hsdl1 (Inactive hydroxysteroid dehydrogenase-like protein 1), Danio rerio

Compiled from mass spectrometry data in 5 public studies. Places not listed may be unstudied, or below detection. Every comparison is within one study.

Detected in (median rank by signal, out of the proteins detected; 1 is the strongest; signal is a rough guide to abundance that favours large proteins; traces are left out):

* PAC2 cells; no. 2800 of 6400 (1 study)
* atrium; no. 2700 of 5300 (1 study)
* ventricle; no. 2900 of 5000 (1 study)
* embryo; no. 3400 of 5700 (2 studies, 2000 to 4900)

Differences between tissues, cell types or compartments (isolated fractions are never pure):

* lens of adult wild-type AB zebrafish | lens nucleus vs lens cortex | 3.2-fold higher (n=3)